Protein abundance in unexposed human MCF-10A breast epithelial cells (rows 1–293 of 2345)

MCF-10A is a non-tumorigenic human breast epithelial cell line that is widely used as a model of normal mammary epithelium. These cells were grown under standard conditions without magnetic field exposure and served as controls in a study of 50 Hz extremely low-frequency magnetic fields. Whole-cell proteins were measured by label-free mass spectrometry.

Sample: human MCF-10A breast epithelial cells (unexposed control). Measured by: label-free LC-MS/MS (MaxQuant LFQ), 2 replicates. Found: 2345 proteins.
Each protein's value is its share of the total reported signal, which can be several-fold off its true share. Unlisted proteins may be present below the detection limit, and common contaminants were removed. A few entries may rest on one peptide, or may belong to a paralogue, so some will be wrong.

Gene	Protein name	Share (%)
ACTG1	Actin, cytoplasmic 2	4
PLEC	Plectin	2.1
ENO1	Alpha-enolase	1.9
GAPDH	Glyceraldehyde-3-phosphate dehydrogenase	1.6
NPM1	Nucleophosmin	1.3
PKM	Pyruvate kinase PKM	1.2
H2BC14/H2BC15	Histone H2B type 1-M	1.1
LDHA	L-lactate dehydrogenase A chain	1.1
HSP90AA1	Heat shock protein HSP 90-alpha	1.1
VIM	Vimentin	1
HSPA8	Heat shock cognate 71 kDa protein	1
EEF1A1/EEF1A1P5	Elongation factor 1-alpha 1	1
H2AC20/H2AC18	Histone H2A type 2-C	1
ANXA2/ANXA2P2	Annexin A2	0.94
HSPD1	60 kDa heat shock protein, mitochondrial	0.92
FASN	Fatty acid synthase	0.9
ALDOA	Fructose-bisphosphate aldolase A	0.88
TUBB4B	Tubulin beta-4B chain	0.82
HNRNPA2B1	Heterogeneous nuclear ribonucleoproteins A2/B1	0.76
EEF2	Elongation factor 2	0.76
MYH9	Myosin-9	0.75
YWHAZ	14-3-3 protein zeta/delta	0.73
TKT	Transketolase	0.73
HSP90AB1	Heat shock protein HSP 90-beta	0.67
LDHB	L-lactate dehydrogenase B chain	0.66
TUBA4A	Tubulin alpha-4A chain	0.64
NCL	Nucleolin	0.6
FLNB	Filamin-B	0.6
TPI1	Triosephosphate isomerase	0.59
GSTP1	Glutathione S-transferase P	0.53
LMNA	Prelamin-A/C	0.52
PGK1	Phosphoglycerate kinase 1	0.51
PRDX1	Peroxiredoxin-1	0.5
B4DVJ0	Glucose-6-phosphate isomerase	0.46
SFN	14-3-3 protein sigma	0.45
LGALS1	Galectin-1	0.45
HNRNPM	Heterogeneous nuclear ribonucleoprotein M	0.44
HNRNPU	Heterogeneous nuclear ribonucleoprotein U	0.43
PFN1	Profilin-1	0.43
ATP5F1A	ATP synthase F(1) complex subunit alpha, mitochondrial	0.43
PPIA	Peptidyl-prolyl cis-trans isomerase A	0.42
RPL3	Large ribosomal subunit protein uL3	0.42
FLNA	Filamin-A	0.42
RPL15	Large ribosomal subunit protein eL15	0.41
RPL4	Large ribosomal subunit protein uL4	0.4
CFL1	Cofilin-1	0.39
NME2/NME2P1	Nucleoside diphosphate kinase B	0.39
HSPA9	Stress-70 protein, mitochondrial	0.38
ANXA1	Annexin A1	0.38
AHNAK	Neuroblast differentiation-associated protein AHNAK	0.38
PPIB	Peptidyl-prolyl cis-trans isomerase B	0.38
S100A2	Protein S100-A2	0.38
CLTC	Clathrin heavy chain 1	0.37
ATP5F1B	ATP synthase F(1) complex subunit beta, mitochondrial	0.35
PYGB	Glycogen phosphorylase, brain form	0.35
DSP	Desmoplakin	0.35
CCT8	T-complex protein 1 subunit theta	0.34
S100A6	Protein S100-A6	0.34
PGAM1	Phosphoglycerate mutase 1	0.34
KRT18	Keratin, type I cytoskeletal 18	0.34
RPS2	Small ribosomal subunit protein uS5	0.34
ACTN4	Alpha-actinin-4	0.32
YWHAE	14-3-3 protein epsilon	0.31
EIF4A1	Eukaryotic initiation factor 4A-I	0.31
HSP90B1	Endoplasmin	0.31
SERPINB5	Serpin B5	0.3
DKFZp686J1372	Tyrosine-protein kinase receptor	0.3
RAN	GTP-binding nuclear protein Ran	0.3
HNRNPK	Heterogeneous nuclear ribonucleoprotein K	0.3
HSPA1B/HSPA1A	Heat shock 70 kDa protein 1B	0.3
CCT5	T-complex protein 1 subunit epsilon	0.29
HSPA5	Endoplasmic reticulum chaperone BiP	0.28
MDH2	Malate dehydrogenase, mitochondrial	0.28
TCP1	T-complex protein 1 subunit alpha	0.28
TXN	Thioredoxin	0.28
TUBA1C	Tubulin alpha-1C chain	0.28
RPL6	Large ribosomal subunit protein eL6	0.27
UBA1	Ubiquitin-like modifier-activating enzyme 1	0.27
CCT2	T-complex protein 1 subunit beta	0.27
PRDX6	Peroxiredoxin-6	0.27
AHCY	Adenosylhomocysteinase	0.26
S100A11	Protein S100-A11	0.26
HNRNPC	Heterogeneous nuclear ribonucleoproteins C1/C2	0.26
PDIA3	Protein disulfide-isomerase A3	0.26
RPS3A	Small ribosomal subunit protein eS1	0.26
CCT3	T-complex protein 1 subunit gamma	0.25
TUBB	Tubulin beta chain	0.25
CCT4	T-complex protein 1 subunit delta	0.25
HSPA4	Heat shock 70 kDa protein 4	0.25
VCP	Transitional endoplasmic reticulum ATPase	0.24
ANXA5	Annexin A5	0.24
TAGLN2	Transgelin-2	0.24
MSN	Moesin	0.23
FSCN1	Fascin	0.23
RPL7	Large ribosomal subunit protein uL30	0.23
CCT7	T-complex protein 1 subunit eta	0.23
RPLP0	Large ribosomal subunit protein uL10	0.23
FH	Fumarate hydratase, mitochondrial	0.23
EIF5A/EIF5AL1	Eukaryotic translation initiation factor 5A-1	0.22
PTBP1	Polypyrimidine tract-binding protein 1	0.22
RPL5	Large ribosomal subunit protein uL18	0.22
RACK1	Small ribosomal subunit protein RACK1	0.22
RPS4X	Small ribosomal subunit protein eS4, X isoform	0.22
RPL7A	Large ribosomal subunit protein eL8	0.22
EPRS1	Bifunctional glutamate/proline--tRNA ligase	0.22
HSPE1	10 kDa heat shock protein, mitochondrial	0.21
RPL32	Large ribosomal subunit protein eL32	0.21
MYL6	Myosin light polypeptide 6	0.21
STIP1	Stress-induced-phosphoprotein 1	0.21
RPL13	Large ribosomal subunit protein eL13	0.21
PA2G4	Proliferation-associated protein 2G4	0.21
EEF1D	Elongation factor 1-delta	0.2
TGFBI	Transforming growth factor-beta-induced protein ig-h3	0.2
RPLP1	Large ribosomal subunit protein P1	0.2
PCBP1	Poly(rC)-binding protein 1	0.19
RPSA	Small ribosomal subunit protein uS2	0.19
EEF1G	Elongation factor 1-gamma	0.19
CCT6A	T-complex protein 1 subunit zeta	0.19
HNRNPA1	Heterogeneous nuclear ribonucleoprotein A1	0.19
RPS19	Small ribosomal subunit protein eS19	0.19
YWHAG	14-3-3 protein gamma	0.19
RPLP2	Large ribosomal subunit protein P2	0.18
RPL13A	Large ribosomal subunit protein uL13	0.18
RPS7	Small ribosomal subunit protein eS7	0.18
YWHAB	14-3-3 protein beta/alpha	0.18
RPL10/RPL10L	Large ribosomal subunit protein uL16	0.18
RPL19	Large ribosomal subunit protein eL19	0.17
TLN1	Talin-1	0.17
SFPQ	Splicing factor, proline- and glutamine-rich	0.17
RPL28	Large ribosomal subunit protein eL28	0.17
CLIC1	Chloride intracellular channel protein 1	0.17
RPS9	Small ribosomal subunit protein uS4	0.17
RPL35A	Large ribosomal subunit protein eL33	0.17
RPS3	Small ribosomal subunit protein uS3	0.17
SERBP1	SERPINE1 mRNA-binding protein 1	0.17
KPNB1	Importin subunit beta-1	0.16
ACLY	ATP-citrate synthase	0.16
RPS18	Small ribosomal subunit protein uS13	0.16
XRCC5	X-ray repair cross-complementing protein 5	0.16
S100A9	Protein S100-A9	0.16
S100A16	Protein S100-A16	0.16
RPL23A	Large ribosomal subunit protein uL23	0.16
RPS8	Small ribosomal subunit protein eS8	0.16
RPL8	Large ribosomal subunit protein uL2	0.16
DYNC1H1	Cytoplasmic dynein 1 heavy chain 1	0.16
RPL26	Large ribosomal subunit protein uL24	0.16
RPL29	Large ribosomal subunit protein eL29	0.15
MT1X/MT2A/MT1G	Metallothionein-1X	0.15
PARK7	Parkinson disease protein 7	0.15
GDI2	Rab GDP dissociation inhibitor beta	0.15
MTHFD1	C-1-tetrahydrofolate synthase, cytoplasmic	0.15
RPL12	Large ribosomal subunit protein uL11	0.15
RPL18A	Large ribosomal subunit protein eL20	0.14
RPL31	Large ribosomal subunit protein eL31	0.14
FKBP5	Peptidyl-prolyl cis-trans isomerase FKBP5	0.14
RPL18	Large ribosomal subunit protein eL18	0.14
DHX9	ATP-dependent RNA helicase A	0.14
RPS11	Small ribosomal subunit protein uS17	0.14
GLUD1/GLUD2	Glutamate dehydrogenase 1, mitochondrial	0.13
HNRNPH1	Heterogeneous nuclear ribonucleoprotein H	0.13
HMGB1/HMGB1P1	High mobility group protein B1	0.13
NONO	Non-POU domain-containing octamer-binding protein	0.13
MATR3	Matrin-3	0.13
TUFM	Elongation factor Tu, mitochondrial	0.13
FDPS	Farnesyl pyrophosphate synthase	0.13
RPS6	Small ribosomal subunit protein eS6	0.13
P4HB	Protein disulfide-isomerase	0.13
PABPC1	Polyadenylate-binding protein 1	0.13
H3C1	Histone H3.1	0.13
DDX39B	Spliceosome RNA helicase DDX39B	0.12
RPL23	Large ribosomal subunit protein uL14	0.12
GART	Trifunctional purine biosynthetic protein adenosine-3	0.12
PCBP2	Poly(rC) binding protein 2	0.12
RPS12	Small ribosomal subunit protein eS12	0.12
ANPEP	Aminopeptidase N	0.12
RPL11	Large ribosomal subunit protein uL5	0.12
SLC3A2	Amino acid transporter heavy chain SLC3A2	0.12
PAICS	Bifunctional phosphoribosylaminoimidazole carboxylase/phosphoribosylaminoimidazole succinocarboxamide synthetase	0.12
H4C1	Histone H4	0.12
PHB1	Prohibitin 1	0.12
HNRNPL	Heterogeneous nuclear ribonucleoprotein L	0.12
ATIC	Bifunctional purine biosynthesis protein ATIC	0.12
CAND1	Cullin-associated NEDD8-dissociated protein 1	0.12
MDH1	Malate dehydrogenase, cytoplasmic	0.11
PCNA	Proliferating cell nuclear antigen	0.11
NNMT	Nicotinamide N-methyltransferase	0.11
RNH1	Ribonuclease inhibitor	0.11
PPP2R1A	Serine/threonine-protein phosphatase 2A 65 kDa regulatory subunit A alpha isoform	0.11
TPT1	Translationally-controlled tumor protein	0.11
RPS23	Small ribosomal subunit protein uS12	0.11
CAP1	Adenylyl cyclase-associated protein 1	0.11
DSTN	Destrin	0.1
PFKP	ATP-dependent 6-phosphofructokinase, platelet type	0.1
HNRNPD	Heterogeneous nuclear ribonucleoprotein D0	0.1
CTSD	Cathepsin D	0.1
YWHAQ	14-3-3 protein theta	0.1
RPL34	Large ribosomal subunit protein eL34	0.1
CSE1L	Exportin-2	0.1
YBX3	Y-box-binding protein 3	0.1
DDX3X/DDX3Y	ATP-dependent RNA helicase DDX3X	0.1
ILF3	Interleukin enhancer-binding factor 3	0.1
HSPB1	Heat shock protein beta-1	0.1
XRCC6	X-ray repair cross-complementing protein 6	0.098
RPS25	Small ribosomal subunit protein eS25	0.098
FUBP1	Far upstream element-binding protein 1	0.097
ACTN1	Alpha-actinin-1	0.097
S100A8	Protein S100-A8	0.097
PLIN3	Perilipin-3	0.096
YBX1	Y-box-binding protein 1	0.095
NOLC1	Nucleolar and coiled-body phosphoprotein 1	0.095
VDAC1	Non-selective voltage-gated ion channel VDAC1	0.095
HSPH1	Heat shock protein 105 kDa	0.095
RBMX/RBMXL1	RNA-binding motif protein, X chromosome	0.095
PEBP1	Phosphatidylethanolamine-binding protein 1	0.094
RPL27A	Large ribosomal subunit protein uL15	0.093
PRDX2	Peroxiredoxin-2	0.092
IPO5	Importin-5	0.092
PDIA4	Protein disulfide-isomerase A4	0.091
IMPDH2	Inosine-5'-monophosphate dehydrogenase 2	0.09
RPL27	Large ribosomal subunit protein eL27	0.09
FKBP4	Peptidyl-prolyl cis-trans isomerase FKBP4	0.09
ACAT1	Acetyl-CoA acetyltransferase, mitochondrial	0.09
DHX15	ATP-dependent RNA helicase DHX15	0.089
LMNB1	Lamin-B1	0.089
AKR1C2	Aldo-keto reductase family 1 member C2	0.088
PDIA6	Protein disulfide-isomerase A6	0.087
GANAB	Neutral alpha-glucosidase AB	0.087
EIF3A	Eukaryotic translation initiation factor 3 subunit A	0.087
RPL30	Large ribosomal subunit protein eL30	0.086
RUVBL2	RuvB-like 2	0.084
HADHA	Trifunctional enzyme subunit alpha, mitochondrial	0.083
TRIM28	Transcription intermediary factor 1-beta	0.083
TALDO1	Transaldolase	0.083
RUVBL1	RuvB-like 1	0.083
MAP4	Microtubule-associated protein 4	0.082
DDX5	Probable ATP-dependent RNA helicase DDX5	0.082
G3BP1	Ras GTPase-activating protein-binding protein 1	0.082
PSMD2	26S proteasome non-ATPase regulatory subunit 2	0.082
SND1	Staphylococcal nuclease domain-containing protein 1	0.082
SYNCRIP	Heterogeneous nuclear ribonucleoprotein Q	0.082
GARS1	Glycine--tRNA ligase	0.08
RPS26/RPS26P11	Small ribosomal subunit protein eS26	0.08
CYFIP1/CYFIP2	Cytoplasmic FMR1-interacting protein 1	0.08
RPS14	Small ribosomal subunit protein uS11	0.08
SNRPD2	Small nuclear ribonucleoprotein Sm D2	0.079
SET/SETSIP	Protein SET	0.079
UQCRC2	Cytochrome b-c1 complex subunit 2, mitochondrial	0.079
HSD17B10	3-hydroxyacyl-CoA dehydrogenase type-2	0.079
CAPG	Macrophage-capping protein	0.078
RPS13	Small ribosomal subunit protein uS15	0.078
IQGAP1	Ras GTPase-activating-like protein IQGAP1	0.078
CALR	Calreticulin	0.077
HINT1	Adenosine 5'-monophosphoramidase HINT1	0.075
ARF1/ARF3	ADP-ribosylation factor 1	0.075
PPA1	Inorganic pyrophosphatase	0.075
RPS17	Small ribosomal subunit protein eS17	0.075
EEF1B2	Elongation factor 1-beta	0.075
DPYSL2	Dihydropyrimidinase-related protein 2	0.074
RNPEP	Aminopeptidase B	0.074
GSTO1	Glutathione S-transferase omega-1	0.074
RPS16	Small ribosomal subunit protein uS9	0.074
MIF	Macrophage migration inhibitory factor	0.074
LASP1	LIM and SH3 domain protein 1	0.074
PLS3	Plastin-3	0.073
SRSF3	Serine/arginine-rich splicing factor 3	0.073
HNRNPA3	Heterogeneous nuclear ribonucleoprotein A3	0.072
AARS1	Alanine--tRNA ligase, cytoplasmic	0.071
RPS20	Small ribosomal subunit protein uS10	0.071
LTA4H	Leukotriene A-4 hydrolase	0.071
PDCD6IP	Programmed cell death 6-interacting protein	0.071
RPL9	Large ribosomal subunit protein uL6	0.071
LAMA3	Laminin subunit alpha-3	0.07
HDGF	Hepatoma-derived growth factor	0.07
SOD2	Superoxide dismutase [Mn], mitochondrial	0.07
ATP1A1	Sodium/potassium-transporting ATPase subunit alpha-1	0.07
RPL21	Large ribosomal subunit protein eL21	0.07
PNP	Purine nucleoside phosphorylase	0.069
PHB2	Prohibitin-2	0.069
PTGES3	Prostaglandin E synthase 3	0.069
UBA52	Ubiquitin-ribosomal protein eL40 fusion protein	0.068
SHMT2	Serine hydroxymethyltransferase, mitochondrial	0.068
AP2B1	AP-2 complex subunit beta	0.068
COTL1	Coactosin-like protein	0.068
NUP205	Nuclear pore complex protein Nup205	0.067
EIF4G1	Eukaryotic translation initiation factor 4 gamma 1	0.067
NAMPT	Nicotinamide phosphoribosyltransferase	0.067
GMPS	GMP synthase [glutamine-hydrolyzing]	0.066
RPL10A	Large ribosomal subunit protein uL1	0.066
TRAP1	Heat shock protein 75 kDa, mitochondrial	0.066
ERH	Enhancer of rudimentary homolog	0.066
PSMA1	Proteasome subunit alpha type-1	0.066
CAPN2	Calpain-2 catalytic subunit	0.066
DDB1	DNA damage-binding protein 1	0.065

Glycolytic enzymes (ENO1, GAPDH, PKM, LDHA), cytoskeletal proteins such as actin, plectin and vimentin, and chaperones dominate the most abundant proteins, as expected for a cultured proliferating cell line. The epithelial 14-3-3 sigma (SFN) is among the top proteins.